Protein composition of mucus from the pig distal colon (1 to 535 of 3211)

This sample is mucus collected by gentle spatula scraping at the start of the descending colon of a slaughtered, fasted Landrace pig. The tissue was rinsed in cold buffer when needed to remove digesta. Proteins were deglycosylated with PNGase, digested and quantified label-free by mass spectrometry.

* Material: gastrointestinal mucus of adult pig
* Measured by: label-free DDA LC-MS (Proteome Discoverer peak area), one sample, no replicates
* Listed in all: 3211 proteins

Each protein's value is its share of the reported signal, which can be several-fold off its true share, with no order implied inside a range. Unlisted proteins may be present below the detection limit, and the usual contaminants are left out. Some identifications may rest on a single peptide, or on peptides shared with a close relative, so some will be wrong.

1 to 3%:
Histone domain-containing protein (A0A286ZRB3); Uncharacterized protein (A0A286ZTM7); Histone H2B (A0A287A7G8); Actin gamma 1 (ACTG1); Anterior gradient 2, protein disulphide isomerase family member (AGR2); Serum albumin (ALB); Histone cluster 1 H1 family member d (HIST1H1D); Histone H2A (HIST1H2AC); IF rod domain-containing protein (KRT8); Histone H2A (LOC102159655).

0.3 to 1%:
Ig-like domain-containing protein (A0A0A0MY58); Ig-like domain-containing protein (A0A287B626); Ig-like domain-containing protein (A0A5G2QXT5); Fructose-bisphosphate aldolase (ALDOA); Annexin A2 (ANXA2); ATP synthase subunit alpha (ATP5F1A); ATP synthase subunit beta (ATP5F1B); Cofilin-1 (CFL1); CRK proto-oncogene, adaptor protein (CRK); Elongation factor 1-alpha (EEF1A1); Alpha-enolase isoform 1 (ENO1); Histone domain-containing protein (F2Z5K9); Uncharacterized protein (FCGBP); Glyceraldehyde-3-phosphate dehydrogenase (GAPDH); Glutathione S-transferase P (GSTP1); Hemoglobin subunit alpha (HBA).
Hemoglobin subunit beta (HBB); Histone cluster 1 H1 family member e (HIST1H1E); Endoplasmin (HSP90B1); Heat shock 70 kDa protein 1-like (HSPA1L); Endoplasmic reticulum chaperone BiP (HSPA5); Uncharacterized protein (HSPA8); Keratin 18 (KRT18); Keratin, type I cytoskeletal 20 (KRT20); Keratin 7 (KRT7); Galectin-4 (LGALS4); Lamin isoform A (LMNA); Histone H2B (LOC100152135); IF rod domain-containing protein (LOC100737030); SERPIN domain-containing protein (LOC106504545); Uncharacterized protein (MUC2); Protein disulfide-isomerase (P4HB).
Histone H4 (P62802); Protein disulfide-isomerase (PDIA3); Uncharacterized protein (PFN1); Phosphoglycerate mutase (PGAM1); Phosphoglycerate kinase (PGK1); 60S acidic ribosomal protein P1 (RPLP1); Protein S100 (S100A6); SERPIN domain-containing protein (SERPINA3-2); Solute carrier family 25 member 4 (SLC25A4); ADP/ATP translocase 2 (SLC25A5); ADP/ATP translocase 3 (SLC25A6); Serotransferrin (TF); Triosephosphate isomerase (TPI1); Tetraspanin (TSPAN1); Tubulin alpha-1A chain (TUBA1A); Tubulin alpha chain (TUBA4A).
Tubulin beta chain (TUBB); Tubulin beta-2A chain (TUBB2B); Tubulin beta chain (TUBB3); Tubulin beta 4B class IVb (TUBB4B); Tubulin beta chain (TUBB6); Polyubiquitin-C (UBC); Tyrosine 3-monooxygenase/tryptophan 5-monooxygenase activation protein beta (YWHAB); Tyrosine 3-monooxygenase/tryptophan 5-monooxygenase activation protein theta (YWHAQ); 14-3-3 protein zeta/delta (YWHAZ).

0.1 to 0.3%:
Ig-like domain-containing protein (A0A075B7I6); Ig-like domain-containing protein (A0A286ZIM1); Ig-like domain-containing protein (A0A287A4Y3); Ig-like domain-containing protein (A0A287AP28); Uncharacterized protein (A0A287B5C1); Ig-like domain-containing protein (A0A287BAB3); Protein S100 (A0A5G2REG7); Aconitate hydratase, mitochondrial (ACO2); Uncharacterized protein (ACTN1); Actinin alpha 4 (ACTN4); Uncharacterized protein (AHNAK); Annexin (ANXA1).
Annexin A4 (ANXA4); Annexin (ANXA5); Apolipoprotein A-I (APOA1); ADP ribosylation factor 4 (ARF4); Rho GDP dissociation inhibitor alpha (ARHGDIA); Sodium/potassium-transporting ATPase subunit alpha-1 (ATP1A1); Uncharacterized protein (ATP1A3); ATP synthase subunit gamma (ATP5F1C); ATP synthase subunit f, mitochondrial (ATP5MF); ATP synthase subunit (ATP5MG); Calreticulin (CALR); Calnexin (CANX).
Cadherin 17 (CDH17); Carcinoembryonic antigen-related cell adhesion molecule 21 (CEACAM21); Creatine kinase U-type, mitochondrial isoform 1 (CKMT1A); Calcium-activated chloride channel regulator 1 (CLCA1); Chloride intracellular channel protein (CLIC1); Clathrin heavy chain (CLTC); Carnosine dipeptidase 2 (CNDP2); Cytochrome c oxidase subunit 4 isoform 1, mitochondrial (COX4I1); Cytochrome c oxidase subunit 5A (COX5A); Cytochrome c oxidase subunit 5B, mitochondrial (COX5B); Citrate synthase, mitochondrial (CS); Cathepsin D (CTSD).
Enoyl-CoA hydratase, mitochondrial (ECHS1); Eukaryotic translation elongation factor 2 (EEF2); Uncharacterized protein (EPCAM); Endoplasmic reticulum resident protein 29 (ERP29); Ezrin (EZR); Fatty acid-binding protein, liver (FABP1); Uncharacterized protein (FAM107A); Filamin B (FLNB); Rab GDP dissociation inhibitor beta (GDI2); Glutamine--fructose-6-phosphate transaminase 1 (GFPT1); Glucose-6-phosphate isomerase (GPI); Gelsolin (GSN).
Histidine triad nucleotide binding protein 1 (HINT1); Histone H2A (HIST2H2AB); Heterogeneous nuclear ribonucleoprotein A1 (HNRNPA1); Heterogeneous nuclear ribonucleoprotein A2/B1 (HNRNPA2B1); Heterogeneous nuclear ribonucleoprotein F (HNRNPF); Heterogeneous nuclear ribonucleoprotein H1 (HNRNPH1); Heterogeneous nuclear ribonucleoprotein K isoform c (HNRNPK); Heterogeneous nuclear ribonucleoprotein U (HNRNPU); Hemopexin (HPX); Heat shock protein HSP 90-alpha (HSP90AA1); Heat shock protein 90 alpha family class B member 1 (HSP90AB1); Heat shock 70 kDa protein 1B (HSPA1B).
Heat shock protein family A (Hsp70) member 9 (HSPA9); Heat shock protein beta-1 (HSPB1); Uncharacterized protein (HSPD1); Uncharacterized protein (HSPE1); Isocitrate dehydrogenase (IDH1); Lymphocyte cytosolic protein 1 (LCP1); L-lactate dehydrogenase B chain (LDHB); Galectin 3 (LGALS3); Lamin B1 (LMNB1); Uncharacterized protein (LOC100626015); Uncharacterized protein (LOC100739163); Alpha-1-antichymotrypsin 2 (LOC396684).
Myristoylated alanine rich protein kinase C substrate (MARCKS); Malate dehydrogenase, cytoplasmic (MDH1); Malate dehydrogenase, mitochondrial (MDH2); Moesin (MSN); Cytochrome c oxidase subunit 2 (MT-CO2); Major vault protein (MVP); Myosin-11 (MYH11); Myosin heavy chain 14 (MYH14); Myosin light chain 12A (MYL12A); Myosin regulatory light polypeptide 9 (MYL9); Nucleoside diphosphate kinase B (NME2); Nucleophosmin 1 (NPM1).
Protein disulfide-isomerase (PDIA4); Polymeric immunoglobulin receptor (PIGR); Uncharacterized protein (PKM); Plastin 1 (PLS1); Plastin 3 (PLS3); Peptidyl-prolyl cis-trans isomerase E (PPIE); Peroxiredoxin 1 (PRDX1); Polypyrimidine tract-binding protein 1 (PTBP1); Ras-related protein Rab-1A (RAB1A); Ras-related protein Rab-1B (RAB1B); Radixin (RDX); Large ribosomal subunit protein eL18 (RPL18).
Large ribosomal subunit protein eL31 (RPL31); 60S ribosomal protein L4 (RPL4); Uncharacterized protein (RPL7); Large ribosomal subunit protein uL10 (RPLP0); 60S acidic ribosomal protein P2 (RPLP2); Dolichyl-diphosphooligosaccharide--protein glycosyltransferase subunit 2 (RPN2); Small ribosomal subunit protein uS13 (RPS18); 40S ribosomal protein S4 (RPS4X); 40S ribosomal protein S7 (RPS7); 40S ribosomal protein S9 (RPS9); Selenium binding protein 1 (SELENBP1); Leukocyte elastase inhibitor (SERPINB1).
Ig-like domain-containing protein (SLA-2); Ig-like domain-containing protein (SLA-7); Uncharacterized protein (SLC25A3); Uncharacterized protein (SQOR); Signal transducer and activator of transcription 1 (STAT1); Transgelin (TAGLN); Uncharacterized protein (TAGLN2); Transketolase (TKT); Uncharacterized protein (TRAP1); Elongation factor Tu (TUFM); UDP-glucuronosyltransferase (UGT1A6); Ubiquinol-cytochrome c reductase core protein 2 (UQCRC2).
Transitional endoplasmic reticulum ATPase (VCP); Villin-1 (VIL1); Vimentin (VIM); Tyrosine 3-monooxygenase/tryptophan 5-monooxygenase activation protein gamma (YWHAG); Tyrosine 3-monooxygenase/tryptophan 5-monooxygenase activation protein eta (YWHAH).

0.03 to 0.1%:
UBIQUITIN_CONJUGAT_2 domain-containing protein (A0A287ARG2); Alpha-1B-glycoprotein (A1BG); Alpha-2-macroglobulin (A2M); Short-chain-specific acyl-CoA dehydrogenase, mitochondrial (ACADS); ATP-citrate synthase (ACLY); Aconitase 1 (ACO1); Acetyl-coenzyme A synthetase, cytoplasmic isoform 1 (ACSS2); Uncharacterized protein (ACTN2); Actin related protein 2 (ACTR2).
Actin related protein 3 (ACTR3); Alpha-2-HS-glycoprotein (AHSG); Adenylate kinase 2, mitochondrial (AK2); Aldo-keto reductase family 1 member A1 (AKR1A1); Aldehyde dehydrogenase 1 family member A1 (ALDH1A1); Aldehyde dehydrogenase, mitochondrial (ALDH2); Aldehyde dehydrogenase (ALDH3A2); 4-trimethylaminobutyraldehyde dehydrogenase (ALDH9A1); Uncharacterized protein (ANP32B).
Annexin (ANXA6); Adipocyte plasma membrane associated protein (APMAP); Archain 1 (ARCN1); Uncharacterized protein (ARF3); ADP-ribosylation factor 5 (ARF5); ADP-ribosylation factor 6 (ARF6); Uncharacterized protein (ARHGDIB); Actin-related protein 2/3 complex subunit (ARPC1B); Arp2/3 complex 34 kDa subunit (ARPC2).
Actin-related protein 2/3 complex subunit 4 (ARPC4); Argininosuccinate synthase 1 (ASS1); Sodium/potassium-transporting ATPase subunit beta-1 (ATP1B1); Sodium/potassium-transporting ATPase subunit beta (ATP1B3); Sarcoplasmic/endoplasmic reticulum calcium ATPase 2 (ATP2A2); ATP synthase subunit delta, mitochondrial (ATP5F1D); Uncharacterized protein (ATP5F1E); ATPase inhibitor, mitochondrial (ATP5IF1); ATP synthase peripheral stalk-membrane subunit b (ATP5PB).
Uncharacterized protein (ATP5PD); ATP synthase subunit O, mitochondrial (ATP5PO); Beta-2-microglobulin (B2M); Barrier to autointegration factor 1 (BANF1); B cell receptor associated protein 31 (BCAP31); Bactericidal permeability increasing protein (BPI); Uncharacterized protein (BSG); Chromosome 15 open reading frame 48 (C15orf48); Complement C3 (C3).
Carbonic anhydrase 1 (CA1); Uncharacterized protein (CALM3); Adenylyl cyclase-associated protein (CAP1); Capping actin protein, gelsolin like (CAPG); Calpain-2 catalytic subunit (CAPN2); Uncharacterized protein (CAPZA1); Coiled-coil domain containing 150 (CCDC150); Chaperonin containing TCP1 subunit 2 (CCT2); Cell division control protein 42 homolog (CDC42).
Uncharacterized protein (CDH1); Uncharacterized protein (CES1); Charged multivesicular body protein 4B (CHMP4B); Uncharacterized protein (CKAP4); Creatine kinase B-type (CKB); Uncharacterized protein (CLDN3); Chloride intracellular channel 2 (CLIC2); Chloride intracellular channel protein (CLIC4); Chloride intracellular channel protein (CLIC5).
Clathrin light chain (CLTA); Clathrin light chain (CLTB); Coatomer subunit alpha (COPA); Coatomer subunit beta' (COPB2); Coatomer protein complex subunit gamma 1 (COPG1); Coronin (CORO1B); Cytochrome c oxidase subunit 6C (COX6C); Uncharacterized protein (COX7A2); Cytochrome c oxidase subunit 7B (COX7B).
Dolichyl-diphosphooligosaccharide--protein glycosyltransferase 48 kDa subunit (DDOST); DExD-box helicase 39A (DDX39A); Spliceosome RNA helicase DDX39B (DDX39B); Desmin (DES); ATP-dependent RNA helicase A (DHX9); Uncharacterized protein (DLAT); Dihydropyrimidinase like 2 (DPYSL2); Desmoglein 2 (DSG2); Dynein cytoplasmic 1 heavy chain 1 (DYNC1H1).
Dynein light chain (DYNLL2); Elongation factor 1-gamma (EEF1G); EF-hand domain family member D1 (EFHD1); Uncharacterized protein (EFHD2); Eukaryotic translation initiation factor 4A1 (EIF4A1); Eukaryotic translation initiation factor 4A2 (EIF4A2); Enhancer of rudimentary homolog (ERH); Electron transfer flavoprotein subunit alpha (ETFA); ETHE1 persulfide dioxygenase (ETHE1).
EWS RNA binding protein 1 (EWSR1); Carrier domain-containing protein (FASN); Small ribosomal subunit protein eS30 (FAU); Farnesyl diphosphate synthase (FDPS); Fumarate hydratase, mitochondrial (FH); Ferritin (FTH1); Polypeptide N-acetylgalactosaminyltransferase (GALNT7); Neutral alpha-glucosidase AB (GANAB); GB1/RHD3-type G domain-containing protein (GBP1).
GC vitamin D binding protein (GC); Rab GDP dissociation inhibitor (GDI1); Growth hormone-inducible transmembrane protein (GHITM); G protein subunit beta 1 (GNB1); Golgi membrane protein 1 (GOLM1); Glycoprotein A33 (GPA33); Glycerol-3-phosphate dehydrogenase 2 (GPD2); Glutathione peroxidase (GPX2); Glutathione-disulfide reductase (GSR).
Glutathione S-transferase omega-1 (GSTO1); H2A histone family member V (H2AFV); Hydroxyacyl-coenzyme A dehydrogenase, mitochondrial (HADH); Trifunctional enzyme subunit alpha, mitochondrial (HADHA); Uncharacterized protein (HADHB); Heparin binding growth factor (HDGF); Uncharacterized protein (HK1); High mobility group protein B2 (HMGB2); Heterogeneous nuclear ribonucleoprotein A3 (HNRNPA3).
Heterogeneous nuclear ribonucleoprotein A/B isoform b (HNRNPAB); Heterogeneous nuclear ribonucleoprotein M (HNRNPM); Hydroxysteroid 11-beta dehydrogenase 2 (HSD11B2); Hypoxia up-regulated 1 (HYOU1); Ig-like domain-containing protein (I3LI30); Isocitrate dehydrogenase [NADP], mitochondrial (IDH2); Isopentenyl-diphosphate delta isomerase 1 (IDI1); Interleukin enhancer binding factor 3 (ILF3); Inner membrane mitochondrial protein (IMMT).
IQ motif containing GTPase activating protein 1 (IQGAP1); Integrin beta-1 (ITGB1); Joining chain of multimeric IgA and IgM (JCHAIN); Junction plakoglobin (Jup); KH RNA binding domain containing, signal transduction associated 1 (KHDRBS1); Importin subunit beta-1 (KPNB1); Uncharacterized protein (LAMP1); Cytosol aminopeptidase (LAP3); LIM and SH3 domain protein 1 (LASP1).
Dynein light chain (LC8); L-lactate dehydrogenase A chain (LDHA); Leucine zipper and EF-hand containing transmembrane protein 1 (LETM1); Lamin B2 (LMNB2); IF rod domain-containing protein (LOC100155249); Cytochrome b-c1 complex subunit 6 (LOC100524873); Peptidase S1 domain-containing protein (LOC100621820); SERPIN domain-containing protein (LOC106504547); Cysteine-rich protein 1 (LOC110258364).
Leucine rich repeat containing 59 (LRRC59); MAL2 proteolipid protein (MAL2); Amine oxidase [flavin-containing] A (MAOA); Uncharacterized protein (MLEC); Myosin motor domain-containing protein (MYH10); Myosin heavy chain 9 (MYH9); Myosin light polypeptide 6 (MYL6); Myosin VIIB (MYO7B); Myoferlin (MYOF).
Nucleosome assembly protein 1 like 1 (NAP1L1); Nucleolin (NCL); N-myc downstream regulated 1 (NDRG1); Uncharacterized protein (NDUFA13); NADH:ubiquinone oxidoreductase subunit A5 (NDUFA5); CHCH domain-containing protein (NDUFA8); NADH:ubiquinone oxidoreductase core subunit S1 (NDUFS1); NADH dehydrogenase ubiquinone iron-sulfur protein 3, mitochondrial (NDUFS3); Uncharacterized protein (NDUFV2).
60S ribosome subunit biogenesis protein NIP7 homolog (NIP7); NAD(P) transhydrogenase, mitochondrial isoform X1 (NNT); Non-POU domain containing octamer binding (NONO); 2'-5'-oligoadenylate synthetase 2 (OAS2); 2-oxoglutarate dehydrogenase, mitochondrial (OGDH); Alpha-1-acid glycoprotein (ORM1); Polyadenylate-binding protein (PABPC1); Polyadenylate-binding protein (PABPC4); DJ-1 protein (PARK7).
Poly(rC) binding protein 1 (PCBP1); Phosphoenolpyruvate carboxykinase 2, mitochondrial (PCK2); Prenylcysteine oxidase 1 (PCYOX1); Uncharacterized protein (PDIA6); Uncharacterized protein (PEBP1); 6-phosphofructokinase (PFKP); 6-phosphogluconate dehydrogenase, decarboxylating (PGD); Prohibitin (PHB); Uncharacterized protein (PHB2).
Plectin (PLEC); Pyrophosphatase (inorganic) 1 (PPA1); Peptidyl-prolyl cis-trans isomerase A (PPIA); Peptidyl-prolyl cis-trans isomerase (PPIB); Serine/threonine-protein phosphatase (PPP1CA); Serine/threonine-protein phosphatase (PPP1CC); Serine/threonine-protein phosphatase 2A 65 kDa regulatory subunit A alpha isoform (PPP2R1A); Peroxiredoxin-2 (PRDX2); Uncharacterized protein (PRDX3).
Peroxiredoxin-4 (PRDX4); Uncharacterized protein (PRDX5); Peroxiredoxin-6 (PRDX6); Glucosidase 2 subunit beta isoform 2 (PRKCSH); Proteasome subunit alpha type (PSMA5); Proteasome activator complex subunit 1 (PSME1); Proteasome activator complex subunit 2 (PSME2); Polypyrimidine tract binding protein 3 (PTBP3); Prostaglandin E synthase 3 (PTGES3).
Prothymosin alpha (PTMA); Uncharacterized protein (PYGL); Uncharacterized protein (RAB10); Uncharacterized protein (RAB11B); Ras-related protein Rab-14 (RAB14); RAB33B, member RAS oncogene family (RAB33B); Uncharacterized protein (RAB35); RAB3B, member RAS oncogene family (RAB3B); RAB3D, member RAS oncogene family (RAB3D).
RAB43, member RAS oncogene family (RAB43); RAB4A, member RAS oncogene family (RAB4A); Uncharacterized protein (RAB4B); RAB6A, member RAS oncogene family (RAB6A); RAB7A, member RAS oncogene family (RAB7A); RAB8B, member RAS oncogene family (RAB8B); Rac family small GTPase 2 (RAC2); RAD23 homolog B, nucleotide excision repair protein (RAD23B); GTP-binding nuclear protein Ran (RAN).
RAP1A, member of RAS oncogene family (RAP1A); RAP1B, member of RAS oncogene family (RAP1B); Regulator of G protein signaling 11 (RGS11); Large ribosomal subunit protein uL16 (RPL10); Ribosomal protein (RPL10A); Large ribosomal subunit protein uL5 (RPL11); Uncharacterized protein (RPL12); 60S ribosomal protein L13 (RPL13); 60S ribosomal protein L13a (RPL13A).
Ribosomal protein L15 (RPL15); 60S ribosomal protein L18a (RPL18A); Ribosomal protein L19 (RPL19); Large ribosomal subunit protein eL21 (RPL21); 60S ribosomal protein L22 (RPL22); Large ribosomal subunit protein uL14 (RPL23); Ribosomal protein L23a (RPL23A); Ribosomal protein L24 (RPL24); Ribosomal protein L26 (RPL26).
60S ribosomal protein L26-like 1 isoform X1 (RPL26L1); Large ribosomal subunit protein eL27 (RPL27); 60S ribosomal protein L27a (RPL27A); Ribosomal protein L28 (RPL28); Large ribosomal subunit protein eL29 (RPL29); Large ribosomal subunit protein uL29 (RPL35); Large ribosomal subunit protein eL42 (RPL36A); 60S ribosomal protein L5 (RPL5); Large ribosomal subunit protein eL6 (RPL6).
60S ribosomal protein L7a (RPL7A); Dolichyl-diphosphooligosaccharide--protein glycosyltransferase subunit 1 (RPN1); Uncharacterized protein (RPS10); Ribosomal protein S11 (RPS11); 40S ribosomal protein S13 (RPS13); 40S ribosomal protein S15 (RPS15); Small ribosomal subunit protein uS9 (RPS16); Small ribosomal subunit protein eS19 (RPS19); Ribosomal protein S2 (RPS2).
40S ribosomal protein S23 (RPS23); 40S ribosomal protein S25 (RPS25); Small ribosomal subunit protein eS26 (RPS26); 40S ribosomal protein S27 (RPS27); 40S ribosomal protein S27 (RPS27L); Small ribosomal subunit protein eS28 (RPS28); Small ribosomal subunit protein uS3 (RPS3); 40S ribosomal protein S3a (RPS3A); 40S ribosomal protein S5 (RPS5).
40S ribosomal protein S6 (RPS6); 40S ribosomal protein S8 (RPS8); 40S ribosomal protein SA (RPSA); Ribosome binding protein 1 (RRBP1); Small COPII coat GTPase SAR1A (SAR1A); Succinate dehydrogenase [ubiquinone] flavoprotein subunit, mitochondrial (SDHA); Succinate dehydrogenase [ubiquinone] iron-sulfur subunit, mitochondrial (SDHB); SEC61 translocon alpha 1 subunit (SEC61A1); Serpin B6 (SERPINB6).
Uncharacterized protein (SERPINC1); Uncharacterized protein (SET); Splicing factor proline and glutamine rich (SFPQ); SH3 domain binding glutamate rich protein like 3 (SH3BGRL3); Uncharacterized protein (SLC25A24); SET and MYND domain-containing protein 5 (SMYD5); Small nuclear ribonucleoprotein Sm D2 (SNRPD2); Superoxide dismutase [Cu-Zn] (SOD1); Superoxide dismutase (SOD2).
Spectrin alpha, non-erythrocytic 1 (SPTAN1); Spectrin beta chain (SPTBN1); Sorcin (SRI); Serine/arginine-rich splicing factor 1 (SRSF1); Serine and arginine rich splicing factor 3 (SRSF3); Serine and arginine rich splicing factor 4 (SRSF4); Serine and arginine rich splicing factor 5 (SRSF5); Uncharacterized protein (SRSF6); Serine and arginine rich splicing factor 7 (SRSF7).
Lupus La protein (SSB); Succinate--CoA ligase (SUCLG2); Synaptotagmin 7 (SYT7); Uncharacterized protein (TCP1); Talin 1 (TLN1); Transmembrane 9 superfamily member (TM9SF4); Transmembrane emp24 domain-containing protein 10 (TMED10); GOLD domain-containing protein (TMED2); DNA topoisomerase I (TOP1).
Tropomyosin alpha-1 chain (TPM1); Uncharacterized protein (TPM2); Tropomyosin alpha-3 chain (TPM3); Tropomyosin alpha-4 chain (TPM4); Sulfurtransferase (TST); Transthyretin (TTR); Thioredoxin (TXN); Ubiquitin like modifier activating enzyme 1 (UBA1); Ubiquitin-conjugating enzyme E2L 3 (UBE2L3).
Ubiquitin conjugating enzyme E2 N like (gene/pseudogene) (UBE2NL); UBX domain protein 6 (UBXN6); UDP-glucose 6-dehydrogenase (UGDH); Ubiquinol-cytochrome c reductase core protein 1 (UQCRC1); Vesicle-associated membrane protein-associated protein B (VAPB); Vinculin (VCL); Non-selective voltage-gated ion channel VDAC1 (VDAC1); Voltage-dependent anion-selective channel protein 3 (VDAC3); WD repeat domain 1 (WDR1).
Zinc finger and BTB domain containing 22 (ZBTB22).

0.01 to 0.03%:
Acyl-CoA dehydrogenase very long chain (ACADVL); Adenosylhomocysteinase (AHCY); Apoptosis inducing factor mitochondria associated 1 (AIFM1); Actin-related protein 2/3 complex subunit 5 (ARPC5); Carcinoembryonic antigen-related cell adhesion molecule 5 isoform X2 (CEACAM1); UMP-CMP kinase (CMPK1); Catenin alpha 1 (CTNNA1); NADH-cytochrome b5 reductase 3 (CYB5R3); Dihydrolipoyllysine-residue succinyltransferase component of 2-oxoglutarate dehydrogenase complex, mitochondrial (DLST); Eukaryotic translation elongation factor 1 delta (EEF1D); Heterogeneous nuclear ribonucleoprotein R (HNRNPR); Uncharacterized protein (LAD1); Glyco_tran_10_N domain-containing protein (LOC100513844); Carbonyl reductase (NADPH) (LOC100622246); Mitochondrial ribosomal protein L12 (MRPL12); Myosin IA (MYO1A); Nucleoside diphosphate kinase (NME1); Aminopeptidase puromycin sensitive (NPEPPS); Nucleobindin 1 (NUCB1); Serine/threonine-protein phosphatase PP1-beta catalytic subunit (PPP1CB); Proteasome subunit beta (PSMB10); Proteasome subunit beta (PSMB4); Ras homolog family member A (RHOA); STT3 oligosaccharyltransferase complex catalytic subunit A (STT3A); Succinate--CoA ligase (SUCLG1); Transaldolase (TALDO1); Thioredoxin reductase 1, cytoplasmic (TXNRD1).

AGR2, a protein disulfide isomerase that goblet cells need to fold MUC2, is among the most abundant proteins, and MUC2 and FCGBP are also high. Serum albumin, serotransferrin and both haemoglobin chains point to a plasma and blood contribution. The many histones and keratins reflect cell debris carried over with the mucus.